Title: TGGT1_245560 Uncharacterized protein in Toxoplasma gondii [S7WA17]

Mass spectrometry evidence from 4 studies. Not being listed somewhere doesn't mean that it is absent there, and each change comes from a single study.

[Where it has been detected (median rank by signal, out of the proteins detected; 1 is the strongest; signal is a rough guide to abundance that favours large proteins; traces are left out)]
tachyzoites — no. 1900 of 4800 (2 studies, 1600 to 2200)

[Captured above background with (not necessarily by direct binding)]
CGP-TurboID biotinylation vs parental strain without TurboID [streptavidin pull-downs from Toxoplasma gondii RH tachyzoites grown in human fibroblasts]: quantified only in CGP-TurboID (n=3)
FRM1-TurboID biotinylation vs parental strain without TurboID [streptavidin pull-downs from Toxoplasma gondii RH tachyzoites grown in human fibroblasts]: quantified only in FRM1-TurboID (n=3)
TgTEP-TurboID vs wild type, 30 min biotin [streptavidin pull-downs of biotinylated proteins from Toxoplasma gondii RH tachyzoites]: quantified only in TgTEP-TurboID 30 min (n=3)